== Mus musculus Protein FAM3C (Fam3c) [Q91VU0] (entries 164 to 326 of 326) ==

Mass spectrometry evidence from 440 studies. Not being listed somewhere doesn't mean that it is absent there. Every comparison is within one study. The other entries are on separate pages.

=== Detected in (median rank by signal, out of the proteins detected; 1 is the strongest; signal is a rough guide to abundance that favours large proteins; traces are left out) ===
  Paneth cells (Mus musculus with Salmonella enterica); no. 2600 of 4600 (1 study)
  inhibitory forebrain neurons; no. 2400 of 3800 (1 study)
  granulosa cells; no. 2200 of 3200 (1 study)
  RAW264.7 cells; no. 2800 of 5300 (3 studies, 2100 to 3400)
  prefrontal cortex; no. 3100 of 6200 (1 study)
  liver; no. 3000 of 5700 (50 studies, middle half 2500 to 3300)
  dentate gyrus granule cell layer; no. 2400 of 3700 (1 study)
  intestinal epithelial cells; no. 3400 of 7300 (1 study)
  hippocampus; no. 3300 of 6800 (9 studies, middle half 2700 to 4500)
  Hoxb8-derived neutrophils; no. 2500 of 3900 (1 study)
  liver endothelial cells; no. 2600 of 4100 (1 study)
  bEnd.3 cells; no. 2900 of 5300 (2 studies, 2600 to 3200)
  kidney glomerulus; no. 3800 of 8800 (1 study)
  hippocampal neurons; no. 3600 of 8000 (1 study)
  preosteoclasts; no. 3100 of 5600 (1 study)
  alveolar macrophages; no. 2600 of 4000 (1 study)
  cortico-hippocampal neurons; no. 2500 of 3800 (1 study)
  pluripotent stem cells; no. 3500 of 7000 (1 study)
  right atrium; no. 3100 of 5500 (2 studies, 2500 to 3700)
  gastruloids; no. 3000 of 5000 (1 study)
  T-cell blasts; no. 2700 of 4100 (1 study)
  podocytes; no. 3700 of 7400 (1 study)
  pericytes; no. 3100 of 5000 (1 study)
  E0771 cells; no. 3300 of 6000 (1 study)
  brain endothelial cells; no. 3000 of 4900 (4 studies, 1300 to 4600)
  cardiomyocytes; no. 3300 of 5800 (2 studies, 3300 to 3400)
  cortical neurons (Mus musculus with West Nile virus); no. 3100 of 4800 (1 study)
  left atrium; no. 3200 of 5300 (2 studies, 2700 to 3700)
  thymus; no. 3900 of 7900 (2 studies, 3500 to 4300)
  colon epithelium (Mus musculus with Citrobacter rodentium); no. 3500 of 6300 (1 study)
  brain; no. 3600 of 6700 (16 studies, middle half 2800 to 4300)
  epididymal white adipose tissue; no. 3300 of 5500 (4 studies, 600 to 4500)
  lung fibroblasts; no. 3800 of 7100 (1 study)
  GT1-7 cells; no. 2900 of 4200 (1 study)
  cancer-associated fibroblasts; no. 3300 of 5500 (1 study)
  LLC cells; no. 3300 of 5500 (1 study)
  heart; no. 3500 of 6000 (5 studies, 1900 to 4000)
  anterior presomitic mesoderm; no. 3900 of 7500 (1 study)
  forebrain; no. 3900 of 7600 (1 study)
  Hoxb8-derived macrophages; no. 3000 of 4300 (1 study)
  striatum; no. 3800 of 7200 (4 studies, 2100 to 5700)
  spinal cord neural stem cells; no. 3300 of 5400 (1 study)
  glomerulus; no. 3600 of 6200 (4 studies, 1400 to 4400)
  kidney; no. 3800 of 6600 (10 studies, middle half 3200 to 4700)
  hypothalamus; no. 3800 of 6700 (4 studies, 2900 to 4500)
  sciatic nerve; no. 4000 of 7100 (2 studies, 3500 to 4400)
  activated splenocytes; no. 3400 of 5000 (1 study)
  proximal colon; no. 3700 of 5900 (1 study)
  CGR8 cells; no. 3700 of 6000 (1 study)
  nucleus accumbens; no. 3500 of 5400 (1 study)
  cortex; no. 3900 of 6700 (1 study)
  LM3 cells; no. 3700 of 5800 (1 study)
  right ventricle; no. 3500 of 5100 (1 study)
  posterior presomitic mesoderm; no. 4300 of 7400 (1 study)
  AML cells; no. 3800 of 5600 (1 study)
  spinal cord; no. 3700 of 5300 (2 studies, 2300 to 5100)
  mammary xenograft tumor (Homo sapiens with Mus musculus); no. 4600 of 8100 (1 study)
  somites; no. 4400 of 7500 (1 study)
  large intestine; no. 4400 of 7300 (1 study)
  MutuDC cells; no. 4200 of 6400 (1 study)
  Th17 cells; no. 4100 of 6000 (1 study)
  diaphragm; no. 4200 of 6100 (1 study)
  spermatocytes; no. 4600 of 7000 (1 study)
  thalamus; no. 5300 of 8800 (1 study)

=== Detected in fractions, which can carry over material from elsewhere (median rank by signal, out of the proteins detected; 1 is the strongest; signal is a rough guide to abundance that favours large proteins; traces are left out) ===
  reprogrammed hepatocytes, culture medium; no. 220 of 1700 (1 study)
  COPI vesicles; no. 160 of 560 (1 study)
  9091 pancreatic cancer cells, culture medium; no. 380 of 2700 (1 study)
  3T3-J2 fibroblasts, culture medium; no. 260 of 1100 (1 study)
  MC3T3-E1 cells, matrix vesicles; no. 330 of 1600 (1 study)
  B16-F10 cells, protein aggregates; no. 320 of 1400 (1 study)
  small intestinal epithelial cells, membranes; no. 750 of 6400 (1 study)
  brain endothelial cells, extracellular vesicles; no. 740 of 4900 (1 study)
  cancer-associated fibroblasts, culture medium; no. 640 of 3400 (1 study)
  intestine, integral membranes; no. 490 of 1900 (1 study)
  8661 pancreatic cancer cells, culture medium; no. 570 of 2600 (1 study)
  retina photoreceptor segments, photoreceptor segments; no. 690 of 3000 (1 study)
  retina outer nuclear layer, outer nuclear layer; no. 790 of 3200 (1 study)
  cortical cultures, culture medium (Mus musculus with Human alphaherpesvirus 1); no. 720 of 2600 (1 study)
  lung, extracellular vesicles; no. 740 of 2600 (1 study)
  brain microvessels, microvascular fragments; no. 1600 of 9100 (1 study)
  embryonic fibroblasts, membranes; no. 1000 of 3700 (1 study)
  bone marrow, membranes; no. 1900 of 8500 (1 study)
  gonadal white adipocytes, culture medium; no. 1800 of 6900 (1 study)

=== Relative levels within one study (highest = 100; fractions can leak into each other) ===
  4-cell embryo 100, germinal vesicle oocytes 92, 2-cell embryo 85, metaphase II oocytes 84, down to blastocyst 33
  4-cell embryo 100, late 2-cell embryo 98, MII oocytes 95, late 1-cell embryo 79, down to blastocyst 26
  liver 100, brain 73, kidney 53
  stomach 100, lung 38, small intestine 34, bone marrow 30, down to heart 11
  dorsal root ganglion 100, dorsal spinal cord 41, sciatic nerve 32, paw skin 18
  fractions of 4T1 cells: motile vesicles 100, 2800 g pellet 18, blebbisomes 7, large extracellular vesicles 4, down to small extracellular vesicles 4

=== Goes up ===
  anti-CD40 (40 h) vs naive, in B cells purified from lymph nodes of adult C57BL/6 mice: 1.7-fold (n=3)
  anti-CD40 + IL-4 (40 h) vs naive, in B cells purified from lymph nodes of adult C57BL/6 mice: 1.7-fold (n=3)
  anti-IgM (40 h) vs naive, in B cells purified from lymph nodes of adult C57BL/6 mice: 2.5-fold (n=3)
  anti-IgM + anti-CD40 (40 h) vs naive, in B cells purified from lymph nodes of adult C57BL/6 mice: 1.7-fold (n=3); this study has 2 more such comparisons
  mTOR inhibitor (5 days) vs normal E4.5, in single pre-implantation mouse embryos: 1.7-fold (n=4)
  Ant2 knockout vs wild type, in CD8 T cells from spleen of mice: quantified only in Ant2 knockout (n=5)
  CYLD-deficient vs wild-type, day 3 of reprogramming, in mouse embryonic fibroblasts and early iPSC colonies during reprogramming with Yamanaka factors: 1.9-fold (n=3)
  Dmxl1 and Dmxl2 double knockout vs control sgRNA, in conditioned Opti-MEM medium (secretome) of doxycycline-induced Cas9 mouse embryonic fibroblasts: 16-fold (n=5)
  24 h of epiblast-like cell induction vs untreated, in mouse embryonic stem cells (E14TG2a) differentiated towards epiblast-like cells: 1.8-fold (n=4)
  48 h of epiblast-like cell induction vs untreated, in mouse embryonic stem cells (E14TG2a) differentiated towards epiblast-like cells: 2.9-fold (n=4)
  72 h of epiblast-like cell induction vs untreated, in mouse embryonic stem cells (E14TG2a) differentiated towards epiblast-like cells: 2.4-fold (n=4)
  epiblast-like stem cells (72 h) vs 2iL ground state, in mouse E14Tg2a embryonic stem cells: 1.6-fold (n=3)
  XO vs XX wild type, in female 1.8 XX mouse embryonic stem cells: 1.7-fold (n=6)
  epiblast-like cells (48 h differentiation) vs naive embryonic stem cells, both wild type, in epiblast-like cells differentiated for 48 h from mouse J1 embryonic stem cells vs naive mouse J1 embryonic stem cells cultured in 2i/LIF: 1.9-fold (n=3)
  differentiated enterocyte-like state (Wnt inhibition with IWP-2) vs crypt-like state (Wnt stimulation with CHIR99021), in mini-gut organoids grown from mouse Lgr5+ intestinal stem cells in Matrigel: 2.4-fold (n=3)
  differentiated (Wnt inhibition, IWP-2) vs crypt-like (Wnt stimulation, CHIR99021), in mini-gut organoids grown in Matrigel from mouse Lgr5+ intestinal stem cells: 2.4-fold (n=3)
  DEN-induced tumor vs saline-treated liver, in mitochondria isolated from liver of adult C3H/HeJ mice: 2.9-fold (n=8)
  DEN-induced tumor vs nontumor tissue of DEN-treated mice, in mitochondria isolated from liver of adult C3H/HeJ mice: 2.9-fold (n=9)
  CCl4 vs olive oil control, in liver of male C57BL/6 mice: 1.3-fold (n=3)
  hepatocyte Tsc1 knockout with RagA GTP vs wild type, in livers of adult female mice after 24 h fasting: 1.6-fold (n=4)
  bleomycin vs saline, in Vcan heterozygous mice, in lung tissue of mice: 4.1-fold (n=3)
  IgE and IL-4 vs untreated, in cultured primary mouse mast cells: 1.9-fold (n=4)
  IL-4 and IL-33 vs untreated, in cultured primary mouse mast cells: 1.7-fold (n=4)
  IgE, IL-4 and IL-33 vs untreated, in cultured primary mouse mast cells: 1.6-fold (n=4)
  day 21 vs day 7 of osteogenic differentiation, in matrix vesicles isolated from extracellular matrix of MC3T3-E1 mouse osteoblast cultures: 2.1-fold (n=3)
  APP NL-G-F knock-in vs wild type, 12 months old, in CD11b-positive microglia isolated from cerebrum of mice: 1.9-fold (n=3)
  postnatal day 5 vs day 2, in oocytes isolated from mouse ovaries: 2.5-fold (n=6)
  beta-cell Atg7 knockout vs littermate control, in islets of Langerhans from young adult mice: 1.8-fold (n=3)
  24 h 2D culture of primary hepatocytes vs whole liver, in primary hepatocytes isolated from liver of adult male C57BL/6NTac mice and 2D-cultured vs liver of adult male C57BL/6NTac mice: 2.3-fold (n=8)
  hormone pellet (8 weeks) vs untreated, in prostate tissue of mice: 3-fold (n=7)
  DMXAA (4 h) vs DMSO, in serum-free conditioned medium of mouse RAW264.7 macrophage cells: 6-fold (n=3)
  4 weeks vs 1 week of age, in spleen of C57BL/6J mice: 1.6-fold (n=10)
  hypoxia vs normoxia, wild type, in murine T cells: 2-fold (n=4)
  Mov10l1 conditional knockout vs littermate control, in testes of adult mice: 2.6-fold (n=5)
  proximal tubule megalin deletion vs Cre-negative control, before cardiac arrest and CPR, in 24 h urine collections from adult LRP2(fl/fl);apoE-Cre mice: 4.8-fold (n=2)

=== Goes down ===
  trametinib plus nintedanib (3 days) vs untreated, in secreted proteins in concentrated culture supernatant of mouse 9091 pancreatic cancer cells: 3.8-fold (n=3)
  trametinib plus nintedanib (7 days) vs untreated, in secreted proteins in concentrated culture supernatant of mouse 9091 pancreatic cancer cells: 2.6-fold (n=3)
  MYCi361 vs untreated, both activated, in primary B cells from mouse lymph nodes: 2.2-fold (n=3)
  TLR9 ligand added vs none, in wild-type B cells stimulated with anti-IgM and anti-CD40, in splenic CD23+ B cells from mice, purified and stimulated in vitro: 2.5-fold (n=4)
  TLR9 ligand added vs none, in Rock1 knockout B cells stimulated with anti-IgM and anti-CD40, in splenic CD23+ B cells from mice, purified and stimulated in vitro: 2.3-fold (n=4)
  blastocyst vs full-grown oocyte, in blastocysts from C57BL/6J female x PWK/PhJ male mice, cultured in vitro from 8-cell embryos vs full-grown oocytes of C57BL/6J female mice: 7.2-fold (n=2)
  4 weeks vs 1 week of age, in brain of C57BL/6J mice: 3-fold (n=9)
  18 months vs 3 months of age, A30P transgenic, in cerebrospinal fluid of mice: 1.6-fold (n=6)
  day 3 vs day 0 of reprogramming, wild-type, in mouse embryonic fibroblasts and early iPSC colonies during reprogramming with Yamanaka factors: 1.8-fold (n=3)
  day 3 vs day 0 of reprogramming, CYLD-deficient, in mouse embryonic fibroblasts and early iPSC colonies during reprogramming with Yamanaka factors: 1.8-fold (n=3)
  CHIR99021 only (PD0325901 withdrawn) for 3 days vs 2iL, in mouse E14Tg2a embryonic stem cells: 2.4-fold (n=3)
  medium from Atg7 knockout adipocytes vs medium from wild type adipocytes, both on high-fat diet, in medium conditioned for 24 h by gonadal white adipose tissue adipocytes from high-fat-diet-fed mice: 1.6-fold (n=4)
  4 weeks vs 1 week of age, in kidney of C57BL/6J mice: 1.8-fold (n=10)
  Slc6a6 (TauT) knockout vs wild type, in Lin-negative leukemia stem cells sorted from spleens of leukemic mice: 1.5-fold (n=5)
  NPLC0393 vs no NPLC0393, both with CCl4, in liver of male C57BL/6 mice: 1.5-fold (n=3)
  450 mOsm/l medium vs 350 mOsm/l control, both at 37 °C, in quiescent primary lung fibroblasts from mice, grown to confluence in culture: 1.5-fold (n=2)
  Neisseria OMVs (50 µg/mL, 24 h) vs PBS, in mouse macrophages in culture: 1.6-fold (n=3)
  lean-mouse adipocyte EVs (SEC) vs vehicle, in SILAC heavy-labelled mouse MIN6 insulinoma cells: 1.6-fold (n=4)
  lean-mouse adipocyte EVs (ultracentrifugation) vs vehicle, in SILAC heavy-labelled mouse MIN6 insulinoma cells: 2-fold (n=4)
  morula vs 8-cell embryo, in mouse oocytes and pre-implantation embryos, zona pellucida removed: 2.4-fold (n=2)
  IFN-γ activation vs resting, in phagosomes isolated from RAW264.7 mouse macrophages: 2.8-fold (n=3)
  early pachytene vs zygotene spermatocytes, in sorted male germ cells from mouse testis: 2.2-fold (n=3)

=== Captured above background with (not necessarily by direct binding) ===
  FZD4-BioID pull-down vs GFP-BioID pull-down, in streptavidin pull-downs of V5-FZD4-BioID from mouse bEnd.3 brain endothelial cells vs streptavidin pull-downs of GFP-BioID from mouse bEnd.3 brain endothelial cells: quantified only in FZD4 bait (n=2)
  LysoTag (L+) lysosome IP vs control (L-) IP, in lysosome immunoprecipitates from liver of adult mice: 43-fold (n=3)

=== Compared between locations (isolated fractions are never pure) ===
  MoVes vs small EVs, in extracellular vesicles from mouse 4T1 breast cancer cells: 32-fold higher (n=3)
  MoVes vs large EVs, in extracellular vesicles from mouse 4T1 breast cancer cells: 22-fold higher (n=3)
  cerebellum vs frontal cortex, in Mus musculus: 1.6-fold lower (n=8)
  dorsal spinal cord vs dorsal root ganglia, in Mus musculus: 2.3-fold lower (n=6)
  RFP-positive vs reporter-negative cells, in FACS-sorted cells from mouse embryonic stem cell-derived gastruloids: 2-fold higher (n=3)
  villi vs crypts, both pair-fed, in Mus musculus: 1.8-fold higher (n=7)
  kidney vs brain, in Mus musculus: 1.4-fold lower (n=2)
  liver vs brain, in Mus musculus: 1.4-fold higher (n=2)
  lung vs liver, ZT7, in Mus musculus nuclear extract: 2.9-fold higher (n=3)
  pDC vs cDC1, in Mus musculus: 3.7-fold higher (n=4)
  pDC vs cDC2, in Mus musculus: 2.9-fold higher (n=4)
  epithelial cell-enriched fraction vs whole jejunum tissue, in Mus musculus: 1.8-fold higher (n=9)
  exosomes vs parental cell lysate, in Mus musculus T-cell blasts: 9.3-fold higher (n=3)
  TIS vs parental cell lysate, in Mus musculus T-cell blasts: 10-fold higher (n=3)
  exosomes vs parental cell lysate, in Mus musculus T-cell blasts: 11-fold higher (n=3)